Homo sapiens HSPBP1 (Hsp70-binding protein 1) (entries 1 to 260 of 781)

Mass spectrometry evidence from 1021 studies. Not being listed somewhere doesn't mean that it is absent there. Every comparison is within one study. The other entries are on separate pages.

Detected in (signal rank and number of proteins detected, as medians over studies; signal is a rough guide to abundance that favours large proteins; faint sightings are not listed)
epithelial cells: #430 of 2900 (1 study)
A549-hACE2 cells (Homo sapiens with Severe acute respiratory syndrome coronavirus 2): #700 of 6700 (1 study)
PSN1 cells: #820 of 8900 (1 study)
H4 cells: #640 of 5100 (1 study)
A549-hACE2 cells: #740 of 6700 (1 study)
QBI-293 cells: #770 of 7000 (1 study)
H460 cells: #750 of 6500 (1 study)
BLM cells: #830 of 7700 (1 study)
LM3 cells: #690 of 5300 (1 study)
HEK293 Flp-In cells: #880 of 8400 (1 study)
NCI-H660 cells: #960 of 9500 (1 study)
blood: #580 of 3400 (1 study)
A375R cells: #750 of 5600 (1 study)
A549 cells (Homo sapiens with Influenza B virus): #740 of 5300 (1 study)
organotypic epidermis: #840 of 6700 (1 study)
A549 cells (Homo sapiens with Simian adenovirus Y25 with Severe acute respiratory syndrome coronavirus 2): #850 of 6400 (1 study)
COR-L24 cells: #990 of 8500 (1 study)
A549 cells (Homo sapiens with Human adenovirus C serotype 5): #840 of 5600 (1 study)
LPS141 cells: #920 of 6600 (1 study)
SK-MEL-2 cells: #920 of 6600 (1 study)
lymphoma cell lines: #1100 of 9100 (1 study)
jejunal enteroids: #950 of 6700 (1 study)
1321N1 cells: #1200 of 11000 (1 study)
VCaP cells: #930 of 6300 (2 studies, 240 to 1600)
SCaBER cells: #870 of 5400 (1 study)
A549 cells (Homo sapiens with Influenza A virus): #1000 of 7100 (4 studies, 740 to 2900)
C-28/I2 cells: #750 of 3800 (1 study)
skin organoid epidermis: #1000 of 7100 (1 study)
OECM-1 cells: #1100 of 6700 (1 study)
OV81.2 cells: #1100 of 7200 (1 study)
glioma stem cells: #1100 of 7000 (3 studies, 1100 to 2300)
Flp-In 293 cells: #1200 of 7700 (1 study)
Ewing sarcoma xenograft tumors (Homo sapiens with Mus musculus): #1000 of 5600 (1 study)
SK-MEL-147 cells: #1200 of 8000 (1 study)
PC-3 cells: #1100 of 5800 (10 studies, middle half 900 to 1200)
NCI-H292 cells: #640 of 2000 (1 study)
Ewing sarcoma cells: #1200 of 7300 (1 study)
temporal artery: #920 of 4200 (1 study)
HCCLM3 cells: #1100 of 5800 (1 study)
KM12C cells: #1200 of 6800 (1 study)
A549 cells: #1200 of 6300 (28 studies, middle half 840 to 1600)
NCI-H2030 cells: #1100 of 5600 (2 studies, 780 to 1400)
trophectoderm-like cells: #1400 of 8600 (1 study)
HCC1937 cells: #960 of 4100 (1 study)
KM12SM cells: #1200 of 6700 (1 study)
P12-ICHIKAWA cells: #880 of 3300 (1 study)
JSQ-3 cells: #870 of 3300 (1 study)
double-positive cells: #1200 of 5800 (1 study)
MFM223 and MDA-MB-231 cells: #1300 of 6900 (1 study)
fibroblasts (Homo sapiens with Murine respirovirus): #1300 of 7300 (1 study)
A375 cells: #1200 of 5800 (15 studies, middle half 910 to 1400)
SH-SY5Y cells: #1300 of 7100 (15 studies, middle half 1200 to 1600)
Jurkat cells: #1200 of 6200 (17 studies, middle half 1000 to 1800)
KBM-7 cells: #1400 of 7500 (1 study)
SW480 cells: #1300 of 6500 (9 studies, middle half 1000 to 1500)
BJ-5ta cells: #1300 of 6400 (1 study)
NT2-D1 cells: #1100 of 4800 (1 study)
CCRF-CEM cells: #970 of 3600 (1 study)
SW620 cells: #1100 of 5000 (6 studies, 930 to 1600)
AC16 cells: #1300 of 6500 (2 studies, 1200 to 1400)
LUHMES cells: #1100 of 4700 (2 studies, 1100 to 1200)
DAOY cells: #1300 of 5900 (2 studies, 600 to 1900)
Patu-T cells: #860 of 2800 (1 study)
MIA PaCa-2 cells: #1200 of 5200 (11 studies, middle half 1200 to 1500)
Panc-1 cells: #1200 of 5600 (8 studies, middle half 1200 to 1600)
MO3.13 cells: #930 of 3200 (1 study)
SW480 and SW620 cells: #1000 of 3700 (1 study)
H1975 cells: #910 of 3000 (1 study)
UM-UC-3 cells: #1100 of 4100 (2 studies, 900 to 1200)
MDA-MB-468 cells: #1200 of 5600 (5 studies, 820 to 1500)
pluripotent stem cells: #1300 of 5600 (1 study)
SQ20B cells: #960 of 3200 (1 study)
oocytes: #740 of 1900 (1 study)
dental pulp stem cells: #1100 of 4400 (1 study)
A549 cells (Homo sapiens with Severe acute respiratory syndrome coronavirus 2): #1100 of 4100 (4 studies, 800 to 2300)
MV4-11 cells: #1400 of 6300 (6 studies, 1100 to 2100)
cultured adipocytes: #1400 of 6000 (1 study)
T-REx-293 cells: #1500 of 7100 (2 studies, 1200 to 1700)
MOLT-4 cells: #1300 of 5600 (2 studies, 1200 to 1400)
PEER cells: #1000 of 3400 (1 study)
MDA-MB-415 cells: #1100 of 4000 (1 study)
SW1463 cells: #1600 of 8600 (1 study)
NBL-S cells: #1100 of 3900 (1 study)
A431 cells: #1400 of 6200 (4 studies, 1000 to 2100)
SK-N-BE(2)-C cells: #1200 of 4700 (1 study)
giant cell tumor of bone cells: #1500 of 7000 (1 study)
BE(2)-C cells: #1300 of 5400 (2 studies)
RERF-LC-KJ cells: #1000 of 3300 (1 study)
EGI-1 cells: #1400 of 5800 (1 study)
A549-ACE2 cells (Homo sapiens with Severe acute respiratory syndrome coronavirus 2): #1300 of 5700 (3 studies, 1200 to 1600)
K562 cells: #1400 of 5900 (23 studies, middle half 840 to 1700)
TEX cells: #1500 of 6800 (1 study)
NCI-H1975 cells: #1300 of 5500 (2 studies, 990 to 1700)
U-87 MG cells: #1500 of 7400 (3 studies, 1100 to 1700)
HEK293 cells: #1400 of 5700 (50 studies, middle half 960 to 1700)
occipital artery: #1200 of 4200 (1 study)
293T cells (Homo sapiens with Severe acute respiratory syndrome coronavirus 2): #1600 of 7600 (1 study)
A549-ACE2 cells: #1400 of 5700 (3 studies, 1200 to 1500)
HUVEC-CS cells: #1400 of 5900 (1 study)
iPSC-derived cardiomyocyte differentiation culture: #1200 of 4400 (1 study)
MNT-1 cells: #1400 of 5800 (2 studies, 1300 to 1500)
soleus muscle: #1100 of 3600 (1 study)
WPMY-1 cells: #1000 of 3100 (1 study)
OE33 cells: #1400 of 5500 (1 study)
H292 cells: #760 of 1700 (1 study)
BT-474 cells: #1400 of 5800 (4 studies, 1400 to 2700)
Caki-2 cells: #1100 of 3300 (1 study)
neurons: #1400 of 5800 (1 study)
HT-29 cells: #1600 of 7500 (5 studies, 980 to 2400)
92-1 cells: #1000 of 2900 (1 study)
Calu-3 cells (Homo sapiens with Severe acute respiratory syndrome coronavirus 2): #1600 of 7400 (4 studies, 840 to 2500)
HaCaT cells (Homo sapiens with Human alphaherpesvirus 1): #1500 of 6600 (1 study)
NCI-H1650 cells: #1100 of 3300 (1 study)
WaGa cells (Homo sapiens with Merkel cell polyomavirus): #1200 of 4200 (1 study)
KARPAS-45 cells: #1100 of 3400 (1 study)
OVCAR-8 cells: #1500 of 6000 (3 studies, 1500 to 2100)
RPMI-8226 cells: #1500 of 6200 (2 studies, 860 to 2200)
H4 neuroglioma cells: #1100 of 3500 (1 study)
LS180 cells: #2000 of 11000 (1 study)
293T cells: #1400 of 5400 (2 studies, 1200 to 1600)
RD cells: #1700 of 7700 (2 studies, 1400 to 2000)
TT cells: #1700 of 8100 (1 study)
HSB-2 cells: #1100 of 3300 (1 study)
neural stem cells: #1800 of 8400 (2 studies, 1700 to 1800)
IMR-90 cells: #1700 of 7500 (1 study)
Merkel cell carcinoma xenograft tumor (Homo sapiens with Mus musculus): #2000 of 11000 (1 study)
NCI-H1568 cells: #1600 of 7200 (1 study)
HAP1 cells: #1600 of 7000 (12 studies, middle half 1300 to 1800)
jejunal mucosa: #1600 of 6400 (1 study)
induced pluripotent stem cells: #1700 of 7300 (17 studies, middle half 1100 to 2000)
A673 cells: #1500 of 5900 (2 studies, 1300 to 1700)
T2 cells: #1300 of 4700 (1 study)
LOUCY cells: #1200 of 3600 (1 study)
NCM460 cells: #720 of 1300 (1 study)
MelJuSo cells: #1400 of 5000 (2 studies)
U1 cells (Homo sapiens with Human immunodeficiency virus 1): #1600 of 6400 (1 study)
N/TERT keratinocytes: #1400 of 4700 (1 study)
NLF cells: #1200 of 3600 (1 study)
A549-ACE2 cells (Homo sapiens with Severe acute respiratory syndrome-related coronavirus): #1500 of 5700 (1 study)
T cells: #1200 of 3700 (5 studies, 1200 to 2900)
prostate cancer cells: #1700 of 7100 (3 studies, 1100 to 3300)
LS174T cells: #1400 of 4700 (2 studies, 1300 to 1500)
Ramos cells: #1300 of 4500 (5 studies, 870 to 1800)
sperm: #1300 of 4000 (7 studies, 680 to 2700)
EA.hy926 cells: #1800 of 7900 (2 studies, 1400 to 2200)
HEK293T cells: #1500 of 5500 (42 studies, middle half 1200 to 1800)
germinal vesicle oocytes: #1600 of 6000 (1 study)
pancreatic cancer cells: #1700 of 7000 (2 studies, 1100 to 2300)
cultured cancer cells: #1900 of 8300 (1 study)
limbal epithelial stem cells: #1300 of 4100 (1 study)
hematopoietic stem cells: #1200 of 3500 (1 study)
NT2 cells: #1600 of 6100 (2 studies, 1300 to 2000)
A2780 cells: #1600 of 6100 (4 studies, 1200 to 2500)
hTERT RPE-1 cells: #1800 of 7800 (2 studies, 1500 to 2200)
bronchoalveolar lavage fluid: #1200 of 3200 (2 studies)
ALL-SIL cells: #1200 of 3300 (1 study)
AGS cells: #1500 of 5300 (3 studies, 870 to 1800)
mesangial cells: #1800 of 6800 (1 study)
Flp-In T-REx 293 cells: #1900 of 8300 (1 study)
liver sinusoidal endothelial cells: #1800 of 6800 (1 study)
telencephalic organoids: #1600 of 5900 (1 study)
HPAC cells: #1400 of 4300 (2 studies, 1300 to 1500)
HPB-ALL cells: #1200 of 3200 (1 study)
pancreatic islets: #1800 of 6900 (1 study)
T-ALL cells: #1900 of 7500 (1 study)
DLD-1 cells: #1400 of 4200 (8 studies, middle half 1300 to 1700)
MEG-01 cells: #1900 of 7300 (2 studies, 1200 to 2500)
HEK293A cells: #1400 of 4400 (1 study)
colorectal cancer organoids: #1700 of 6300 (2 studies, 1300 to 2200)
HT-1080 cells: #1600 of 5000 (5 studies, 1500 to 2200)
H9 embryonic stem cells: #1500 of 4600 (1 study)
colon cancer cells: #1700 of 6100 (1 study)
MOLT-16 cells: #1300 of 3400 (1 study)
BEAS-2B cells: #1600 of 5100 (2 studies, 1500 to 1700)
Caki-1 cells: #1200 of 2800 (2 studies, 1000 to 1300)
Calu-3 cells: #1900 of 7400 (2 studies, 1300 to 2600)
MKN cells: #1000 of 2200 (1 study)
LN-229 cells: #1200 of 2900 (1 study)
naive pluripotent stem cells: #1500 of 4300 (1 study)
glioblastoma cells: #1800 of 6800 (4 studies, 1500 to 2100)
HBEC3-KT cells: #1500 of 4600 (1 study)
HPNE cells: #1600 of 4900 (1 study)
OPM-2 cells: #2000 of 8100 (1 study)
SW1990 cells: #1900 of 7000 (1 study)
MAST109 cells: #2100 of 8700 (1 study)
SCC61 cells: #1300 of 3300 (1 study)
HFFF-TERT fibroblasts (Homo sapiens with human cytomegalovirus): #1700 of 5800 (1 study)
Huh1 cells: #1700 of 5900 (2 studies, 1500 to 2000)
MCF-7 cells: #1600 of 5000 (27 studies, middle half 1400 to 2200)
DU145 cells: #1800 of 6200 (2 studies, 1400 to 2200)
iPSC-derived dopaminergic neurons: #2100 of 8800 (1 study)
patient-derived glioblastoma cells: #1500 of 4100 (1 study)
ECRF24 cells: #1300 of 3300 (1 study)
HPDE cells: #1200 of 2500 (1 study)
SUM159PT cells: #1700 of 5600 (5 studies, 680 to 3000)
MM.1S cells: #1700 of 5600 (8 studies, middle half 1600 to 2500)
ACHN cells: #1400 of 3400 (1 study)
VM-Cub-1 cells: #1100 of 2400 (1 study)
H1299 cells: #2000 of 7300 (3 studies, 1600 to 2200)
tumor pericytes: #1700 of 5600 (1 study)
pancreatic stellate cells: #1500 of 4200 (1 study)
Caco-2 cells (Homo sapiens with Severe acute respiratory syndrome coronavirus 2): #1700 of 5100 (4 studies, 1600 to 1800)
1BR3-hTERT cells: #2000 of 7400 (1 study)
LNCaP-abl cells: #1000 of 1900 (1 study)
WM-266-4 cells: #1200 of 2500 (1 study)
CD8+ T cells: #1300 of 2900 (1 study)
HMEC-1 cells: #1400 of 3300 (1 study)
2-cell embryo: #1800 of 6100 (1 study)
T24 cells: #1600 of 4400 (4 studies, 1200 to 1700)
HaCaT cells: #2000 of 7500 (4 studies, 1600 to 2400)
Caco-2 cells: #1600 of 4900 (6 studies, 730 to 2800)
trophoblast stem cells: #1700 of 5200 (2 studies, 1300 to 2100)
KCNR cells: #2200 of 8700 (1 study)
WM239A cells: #2000 of 7200 (1 study)
SK-MEL-28 cells: #2000 of 7000 (2 studies, 1900 to 2100)
NALM-6 cells: #2200 of 8100 (1 study)
LP-1 cells: #2200 of 8100 (1 study)
OVCAR-3 cells: #2200 of 8700 (2 studies, 1400 to 3100)
patient-derived tumoroids: #2000 of 6600 (1 study)
HCT-15 cells: #1800 of 5900 (2 studies, 1400 to 2300)
U2OS cells: #1700 of 5200 (18 studies, middle half 1100 to 2500)
U937 cells: #1800 of 5400 (6 studies, 1400 to 2200)
143B cells: #1600 of 4500 (1 study)
OCI-Ly1 cells: #2200 of 7900 (1 study)
neural progenitor cells: #2100 of 7300 (3 studies, 1100 to 4500)
C-33 A cells: #900 of 1400 (1 study)
HFF-1 cells: #1800 of 5400 (3 studies, 1500 to 2900)
SUP-T1 cells: #1300 of 2700 (2 studies, 960 to 1600)
iPS cells: #1400 of 3400 (5 studies, 1000 to 2200)
medulloblastoma: #2200 of 7700 (2 studies, 2100 to 2200)
LM2 cells: #2100 of 7400 (1 study)
cerebral organoids: #1900 of 6100 (7 studies, 640 to 3500)
OE19 cells: #1400 of 3200 (1 study)
fibroblasts: #2000 of 6800 (5 studies, 1300 to 2800)
gastric cancer cell lines: #2100 of 7500 (1 study)
teratoma: #1400 of 3400 (1 study)
cholangiocytes: #2100 of 7500 (1 study)
lentoid bodies: #2300 of 8700 (1 study)
EOL-1 cells: #1900 of 5900 (1 study)
H441 cells: #2200 of 7700 (2 studies, 2100 to 2200)
HCT116 cells: #1800 of 5400 (32 studies, middle half 1400 to 2300)
T47D cells: #1700 of 4800 (7 studies, 990 to 2400)
B cells: #1700 of 4900 (2 studies, 340 to 3100)
MOLM-13 cells: #1700 of 4800 (4 studies, 830 to 2300)
AsPC-1 cells: #1800 of 5300 (2 studies, 1400 to 2200)
NCI-H23 cells: #1800 of 5400 (2 studies, 1100 to 2600)
medulloblastoma tumor: #2300 of 8300 (1 study)
CaOV3 cells: #1800 of 5000 (1 study)
U251 cells: #1900 of 5400 (3 studies, 1600 to 2300)
imBMEP-A cells: #1500 of 3500 (1 study)
A1847 cells: #1700 of 4400 (1 study)
MDA-MB-231 cells: #1800 of 4800 (32 studies, middle half 1400 to 2100)
SiHa cells: #960 of 1400 (1 study)
Huh-7 Lunet cells: #1300 of 2700 (1 study)
differentiated neural progenitor cells: #2000 of 5900 (1 study)
urothelial tumor cells: #1600 of 3700 (1 study)
MCF10A cells: #1900 of 5600 (9 studies, middle half 1800 to 2100)
NCH82 cells: #1300 of 2600 (1 study)
SET-2 cells: #2000 of 5900 (1 study)
nasal epithelium ALI culture: #1700 of 4300 (1 study)